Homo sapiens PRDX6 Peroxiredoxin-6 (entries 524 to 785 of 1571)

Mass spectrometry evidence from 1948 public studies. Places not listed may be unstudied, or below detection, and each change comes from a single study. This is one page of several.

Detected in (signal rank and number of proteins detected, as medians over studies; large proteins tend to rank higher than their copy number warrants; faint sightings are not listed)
- pluripotent stem cell-derived neurons [#190 of 4100 (1 study)]
- NBL-S cells [#180 of 3900 (1 study)]
- kidney cortex [#160 of 3100 (3 studies, 69 to 360)]
- hTERT RPE-1 cells [#250 of 7100 (3 studies, 92 to 500)]
- osteosarcoma cells [#250 of 7100 (1 study)]
- epidermal keratinocytes [#150 of 2600 (2 studies, 120 to 180)]
- iPS cells [#170 of 3400 (5 studies, 70 to 210)]
- gastric cancer cell lines [#260 of 7500 (1 study)]
- foreskin fibroblasts [#160 of 3000 (3 studies, 120 to 1000)]
- endometrial organoids [#98 of 1100 (1 study)]
- SCC13 cells [#200 of 4400 (1 study)]
- induced regulatory T cells [#180 of 3500 (1 study)]
- regulatory T cells [#170 of 3100 (1 study)]
- C3A cells [#180 of 3400 (1 study)]
- 3D intestinal model [#100 of 1100 (1 study)]
- ARPE-19 cells [#250 of 6600 (2 studies, 75 to 420)]
- induced neurons [#230 of 5900 (5 studies, 96 to 2300)]
- blood neutrophils [#180 of 3500 (10 studies, middle half 150 to 230)]
- A549 cells (Homo sapiens with Severe acute respiratory syndrome coronavirus 2) [#200 of 4100 (4 studies, 130 to 350)]
- RPTEC/TERT1 cells [#180 of 3300 (2 studies, 130 to 230)]
- left atrial appendage [#140 of 2200 (1 study)]
- KCNR cells [#290 of 8700 (1 study)]
- gastric tumor tissue [#120 of 1500 (1 study)]
- OE19 cells [#180 of 3200 (1 study)]
- Tig120 fibroblasts [#180 of 3500 (1 study)]
- JJN-3 cells [#290 of 8400 (1 study)]
- LS1034 cells [#280 of 7900 (1 study)]
- RPMI-8226 cells [#220 of 4900 (3 studies, 49 to 460)]
- tumor interstitial fluid [#120 of 1400 (2 studies, 100 to 130)]
- MDA-MB-436 cells [#130 of 1600 (1 study)]
- DKFZ-BT40 cells [#240 of 5600 (1 study)]
- LGG275 astrocytoma cells [#230 of 5300 (1 study)]
- tear fluid and conjunctival cells [#100 of 1100 (1 study)]
- CD8+ CAR-T cells [#250 of 6400 (1 study)]
- low-density neutrophils [#180 of 3200 (1 study)]
- intrahepatic cholangiocarcinoma cell lines [#160 of 2700 (1 study)]
- IMR-32 cells [#180 of 3200 (1 study)]
- SNU-423 cells [#260 of 6600 (1 study)]
- iPSC-derived astrocytes (Homo sapiens with JC polyomavirus) [#280 of 7600 (1 study)]
- A549 cells (Homo sapiens with Simian adenovirus Y25 with Severe acute respiratory syndrome coronavirus 2) [#250 of 6400 (1 study)]
- cortical organoids [#220 of 4800 (5 studies, 97 to 310)]
- C-28/I2 cells [#200 of 3800 (1 study)]
- dermal microvascular endothelial cells [#260 of 6700 (2 studies, 58 to 460)]
- OV231 cells [#270 of 7200 (1 study)]
- peripheral blood AML blasts [#240 of 5500 (1 study)]
- drain fluid [#120 of 1500 (1 study)]
- HCC827 cells [#220 of 4500 (2 studies, 130 to 300)]
- iPSC-derived neurons [#260 of 6800 (6 studies, 95 to 500)]
- diffuse intrinsic pontine glioma cells [#160 of 2600 (1 study)]
- carotid artery [#110 of 1200 (2 studies)]
- breast tumor [#180 of 3200 (9 studies, middle half 110 to 290)]
- Caki-2 cells [#150 of 2100 (2 studies, 130 to 160)]
- bone marrow mesenchymal stem cells [#210 of 4000 (3 studies, 25 to 250)]
- OKF6/TERT1 cells [#210 of 4100 (1 study)]
- liver spheroids [#200 of 3700 (2 studies, 180 to 220)]
- cartilage [#82 of 620 (1 study)]
- conventional CD4+ T cells [#180 of 3000 (1 study)]
- meibomian gland carcinoma cells [#200 of 3800 (1 study)]
- testicular peritubular cells [#170 of 2600 (2 studies, 150 to 180)]
- monocyte-derived macrophages [#210 of 3900 (10 studies, middle half 140 to 330)]
- mature scar [#120 of 1400 (1 study)]
- WI-38 cells [#170 of 2500 (1 study)]
- middle temporal gyrus [#190 of 3200 (1 study)]
- urothelial tumor cells [#200 of 3700 (1 study)]
- HPNE cells [#170 of 2600 (2 studies, 110 to 240)]
- H1944 cells [#170 of 2700 (1 study)]
- PSN1 cells [#320 of 8900 (1 study)]
- BT-549 cells [#260 of 5900 (4 studies, 210 to 890)]
- endothelial cells [#220 of 4300 (1 study)]
- bone marrow mesenchymal stromal cells [#230 of 4800 (2 studies, 140 to 330)]
- SGBS preadipocytes [#170 of 2600 (1 study)]
- IMR-90 cells [#290 of 7500 (1 study)]
- dermal interstitial fluid [#120 of 1300 (1 study)]
- astrocytes (Homo sapiens with Human immunodeficiency virus 1 with Severe acute respiratory syndrome coronavirus 2) [#260 of 5600 (1 study)]
- 143B cells [#230 of 4500 (1 study)]
- interventricular septum [#250 of 5400 (1 study)]
- parietal cortex [#210 of 3700 (1 study)]
- podocytes [#180 of 2700 (2 studies, 130 to 220)]
- HK-2 cells [#230 of 4600 (2 studies, 220 to 240)]
- CD4+ T cells [#250 of 5200 (4 studies, 170 to 1300)]
- PEER cells [#200 of 3400 (1 study)]
- NCI-H1650 cells [#200 of 3300 (1 study)]
- 293T cells [#250 of 5400 (2 studies, 92 to 420)]
- dermis [#160 of 2300 (3 studies, 84 to 390)]
- neutrophils [#190 of 2900 (5 studies, 150 to 1100)]
- SUIT-2 cells [#170 of 2300 (2 studies, 160 to 170)]
- GAMG cells [#290 of 7000 (2 studies, 230 to 350)]
- colon organoids [#200 of 3300 (3 studies, 120 to 440)]
- iPSC-derived retinal pigment epithelium [#300 of 7600 (1 study)]
- ML-2 cells [#260 of 5800 (1 study)]
- SU-DIPGXIII cells [#180 of 2600 (1 study)]
- myospheres [#170 of 2500 (1 study)]
- Mast97 cells [#330 of 8700 (1 study)]
- kidney perfusate [#62 of 310 (1 study)]
- KM12 cells [#260 of 5500 (2 studies, 250 to 270)]
- SUP-T1 cells [#180 of 2700 (2 studies, 160 to 210)]
- head and neck squamous cell carcinoma tumor [#340 of 9200 (1 study)]
- limbal epithelial stem cells [#230 of 4100 (1 study)]
- seminal vesicle [#150 of 1800 (1 study)]
- gingiva [#140 of 1400 (1 study)]
- Ewing sarcoma cells [#310 of 7300 (1 study)]
- pancreatic tumor stroma [#160 of 1900 (1 study)]
- surgical drain fluid [#150 of 1700 (1 study)]
- pancreatic tumor epithelium [#200 of 3200 (1 study)]
- NCI-H1975 cells [#270 of 5500 (2 studies, 200 to 340)]
- HFF cells infected with parasites (Toxoplasma gondii with Homo sapiens) [#230 of 4000 (1 study)]
- ovarian carcinoma [#240 of 4400 (1 study)]
- CD8+ T cell clones [#200 of 2800 (1 study)]
- SiHa cells [#140 of 1400 (1 study)]
- KBM-7 cells [#320 of 7500 (1 study)]
- lung alveoli [#150 of 1700 (1 study)]
- A549-ACE2 cells (Homo sapiens with Severe acute respiratory syndrome coronavirus 2) [#280 of 5700 (3 studies, 100 to 320)]
- SK-OV-3 cells [#220 of 3400 (6 studies, 40 to 370)]
- RC-K8 cells [#330 of 7800 (1 study)]
- 786-O cells [#120 of 1100 (4 studies, 14 to 160)]
- skeletal muscle organoids [#110 of 920 (1 study)]
- Huh7 cells (Homo sapiens with MERS coronavirus) [#310 of 6900 (1 study)]
- white blood cells [#170 of 2100 (2 studies, 170 to 180)]
- honeycomb cyst airway [#220 of 3500 (1 study)]
- THP-1 cells (Homo sapiens with Semliki Forest virus) [#260 of 4900 (1 study)]
- SK-MEL-239 cells [#260 of 4700 (1 study)]
- skin [#160 of 1800 (17 studies, middle half 100 to 260)]
- SF188 cells [#200 of 2800 (1 study)]
- internal thoracic artery endothelial cells [#210 of 3000 (1 study)]
- HPB-ALL cells [#220 of 3200 (1 study)]
- 451Lu cells [#240 of 4000 (1 study)]
- CHLA-266 cells [#200 of 2700 (1 study)]
- brainstem organoids [#210 of 3000 (1 study)]
- GSC456 glioblastoma stem cells [#320 of 7000 (1 study)]
- monocytes (Homo sapiens with Zika virus) [#200 of 2800 (1 study)]
- fibroblasts (Homo sapiens with Murine respirovirus) [#330 of 7300 (1 study)]
- MAST109 cells [#360 of 8700 (1 study)]
- epidermis [#180 of 2100 (4 studies, 110 to 350)]
- RPE1 cells [#210 of 3000 (6 studies, 120 to 330)]
- SK-MEL-147 cells [#350 of 8000 (1 study)]
- CD4+CCR6+ T cells [#280 of 5000 (1 study)]
- CD8+ T cells [#190 of 2400 (4 studies, 130 to 440)]
- H9 embryonic stem cells [#270 of 4600 (1 study)]
- exocrine pancreas parenchyma [#200 of 2500 (1 study)]
- WM-266-4 cells [#200 of 2500 (1 study)]
- heart [#190 of 2400 (6 studies, 71 to 260)]
- SK-N-SH cells (Homo sapiens with Severe acute respiratory syndrome coronavirus 2) [#270 of 4600 (1 study)]
- PANC-1 and stellate cell co-culture [#190 of 2200 (1 study)]
- blastocyst [#300 of 5800 (1 study)]
- keratinocytes [#260 of 4100 (6 studies, 120 to 460)]
- maternal-fetal contact region [#140 of 1200 (1 study)]
- OMM2.5 cells [#240 of 3400 (1 study)]
- WPMY-1 cells [#230 of 3100 (1 study)]
- pheochromocytoma cells [#250 of 3600 (1 study)]
- ABC-1 cells [#240 of 3300 (1 study)]
- A431/CCKBR cells [#240 of 3500 (1 study)]
- Ramos cells [#280 of 4500 (5 studies, 250 to 2900)]
- dental pulp [#120 of 870 (1 study)]
- HEL cells [#310 of 5500 (1 study)]
- RMG-1 cells [#210 of 2500 (1 study)]
- CCRF-CEM cells [#250 of 3600 (1 study)]
- medial ganglionic eminence [#120 of 760 (1 study)]
- cerebral arteries [#86 of 430 (1 study)]
- H1688 cells [#190 of 2200 (1 study)]
- pancreatic stroma [#190 of 2000 (1 study)]
- sensorimotor cortex [#240 of 3200 (1 study)]
- CD34+ hematopoietic stem/progenitor cells [#350 of 7000 (1 study)]
- NALM-6 cells [#380 of 8100 (1 study)]
- inner limiting membrane [#110 of 670 (1 study)]
- glomeruli [#120 of 790 (5 studies, 33 to 200)]
- abdominal aorta [#110 of 600 (1 study)]
- GP2d cells [#340 of 6200 (1 study)]
- iris [#230 of 2800 (1 study)]
- differentiated SH-SY5Y cells [#160 of 1300 (1 study)]
- esophagus [#230 of 2800 (6 studies, 93 to 370)]
- gastric tumor stroma [#170 of 1500 (1 study)]
- gastric tumor tissue immune cells [#180 of 1600 (1 study)]
- double-positive cells [#330 of 5800 (1 study)]
- ventricular zone [#220 of 2600 (1 study)]
- urinary bladder [#240 of 3100 (2 studies, 180 to 300)]
- cerebellar cortex [#150 of 1100 (2 studies, 110 to 190)]
- TEX cells [#360 of 6800 (1 study)]
- A549-ACE2 cells [#340 of 5700 (3 studies, 100 to 340)]
- RERF-LC-KJ cells [#250 of 3300 (1 study)]
- A549-hACE2 cells [#360 of 6700 (1 study)]
- HCA2 fibroblasts [#200 of 2000 (1 study)]
- CD4+ CAR-T cells [#320 of 5100 (1 study)]
- fibroblastic foci [#200 of 2000 (2 studies, 180 to 220)]
- saliva (microbial community with Homo sapiens) [#160 of 1200 (2 studies, 150 to 160)]
- urothelial tumoroids [#280 of 3800 (1 study)]
- A549-ACE2 cells (Homo sapiens with Severe acute respiratory syndrome-related coronavirus) [#340 of 5700 (1 study)]
- A549-hACE2 cells (Homo sapiens with Severe acute respiratory syndrome coronavirus 2) [#370 of 6700 (1 study)]
- HSB-2 cells [#260 of 3300 (1 study)]
- cancer cell lines [#380 of 6900 (2 studies, 180 to 580)]
- EBC-1 cells [#320 of 5000 (2 studies, 170 to 470)]
- bronchial epithelial cells (Homo sapiens with Severe acute respiratory syndrome-related coronavirus) [#330 of 5400 (1 study)]
- UM-UC-3 cells [#290 of 4100 (2 studies, 170 to 410)]
- embryonic stem cells [#380 of 7100 (6 studies, 85 to 1400)]
- 293T cells (Homo sapiens with Severe acute respiratory syndrome coronavirus 2) [#400 of 7600 (1 study)]
- anus [#230 of 2600 (1 study)]
- carotid atherosclerotic plaque [#250 of 3000 (2 studies, 160 to 350)]
- oral squamous cell carcinoma tissue [#190 of 1700 (1 study)]
- decidua [#200 of 1900 (1 study)]
- amniotic fluid cells [#190 of 1800 (3 studies, 100 to 320)]
- retinal pigment epithelium [#390 of 7100 (1 study)]
- bronchial epithelial cells (Homo sapiens with Severe acute respiratory syndrome coronavirus 2) [#340 of 5400 (1 study)]
- umbilical cord blood [#220 of 2200 (1 study)]
- SD-1 cells [#350 of 5700 (1 study)]
- UPMD2 cells [#260 of 3200 (1 study)]
- KARPAS-45 cells [#270 of 3400 (1 study)]
- pancreatic neuroendocrine neoplasm [#400 of 7000 (1 study)]
- pancreatic ductal adenocarcinoma cells [#180 of 1400 (1 study)]
- sonicate fluid [#210 of 1900 (2 studies, 180 to 230)]
- craniopharyngioma [#290 of 3600 (1 study)]
- mitral valve [#210 of 1900 (2 studies, 190 to 220)]
- oocytes [#210 of 1900 (1 study)]
- tumor-associated macrophages [#330 of 4700 (2 studies, 170 to 480)]
- testis [#300 of 3900 (2 studies, 39 to 560)]
- HaCaT cells (Homo sapiens with Human alphaherpesvirus 1) [#370 of 5800 (1 study)]
- MSTO-211H spheroids [#92 of 360 (1 study)]
- ERα-CALUX cells [#330 of 4700 (1 study)]
- small airway [#250 of 2600 (1 study)]
- HEK293T cells (Homo sapiens with Human immunodeficiency virus 2) [#140 of 820 (1 study)]
- MCF7 and T47D cells [#420 of 7400 (1 study)]
- outer annulus fibrosus [#190 of 1500 (1 study)]
- sputum [#150 of 960 (5 studies, 82 to 280)]
- breast lobules [#150 of 900 (1 study)]
- PeTa cells [#300 of 3700 (1 study)]
- HFFF-TERT fibroblasts (Homo sapiens with Human betaherpesvirus 5) [#410 of 7000 (2 studies, 330 to 500)]
- neural retina [#140 of 810 (1 study)]
- C-33 A cells [#180 of 1400 (1 study)]
- LNCaP-abl cells [#220 of 1900 (1 study)]
- P12-ICHIKAWA cells [#290 of 3300 (1 study)]
- liver microtissues [#180 of 1300 (1 study)]
- brain capillary [#99 of 390 (1 study)]
- SEM cells [#450 of 8100 (1 study)]
- bone marrow stromal cells [#270 of 2800 (2 studies, 220 to 320)]
- uterine fluid [#250 of 2400 (1 study)]
- KMS-34 cells [#350 of 4700 (1 study)]
- lateral ganglionic eminence [#140 of 770 (1 study)]
- mammary gland [#160 of 950 (1 study)]
- LM2 cells [#440 of 7400 (1 study)]
- MKL-1 cells (Homo sapiens with Merkel cell polyomavirus) [#320 of 3900 (1 study)]
- AMO-1 cells [#320 of 3900 (2 studies, 180 to 470)]
- iPSC-derived skeletal muscle cells [#180 of 1200 (1 study)]
- motor cortex [#290 of 3000 (1 study)]
- bronchial epithelial cells [#320 of 3700 (3 studies, 230 to 410)]
- SUIT-2.028 cells [#220 of 1700 (1 study)]
- Jurkat cells [#370 of 5000 (20 studies, middle half 230 to 490)]
- wound fluid [#140 of 750 (1 study)]
- leukocytes [#160 of 880 (1 study)]
- neuroblastoma cells [#210 of 1600 (3 studies, 140 to 450)]
- cultured breast cell line [#440 of 6900 (1 study)]
- iPSC-derived neural stem cells (Homo sapiens with Dengue virus) [#210 of 1500 (1 study)]
- sural nerve [#160 of 920 (1 study)]
- MO3.13 cells [#230 of 1800 (4 studies, 82 to 360)]
- Patu-T cells [#280 of 2800 (1 study)]
- iPSC-derived neural cells [#500 of 8300 (1 study)]
- T24 cells [#300 of 3000 (3 studies, 55 to 790)]
- monocyte-derived dendritic cells [#250 of 2100 (1 study)]
- tubulointerstitium [#200 of 1300 (1 study)]
- Merkel cell carcinoma xenograft tumor (Homo sapiens with Mus musculus) [#570 of 11000 (1 study)]
- RCC4 cells [#440 of 6300 (1 study)]
- embryo [#190 of 1200 (1 study)]
- mesenchymal stem cells [#380 of 4800 (4 studies, 62 to 560)]
- renal proximal tubular epithelial cells [#480 of 7500 (1 study)]
- A549 cells (Homo sapiens with Human adenovirus C serotype 5) [#420 of 5600 (1 study)]